LOC100805073 Uncharacterized protein, Glycine max [I1K5E5]

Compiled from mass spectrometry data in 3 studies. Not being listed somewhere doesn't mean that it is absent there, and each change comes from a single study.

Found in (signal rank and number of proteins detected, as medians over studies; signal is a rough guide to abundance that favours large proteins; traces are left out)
leaf  no. 2300 of 7200 (1 study)
seed  no. 1800 of 3500 (1 study)
alternative protein food  no. 2000 of 4300 (1 study)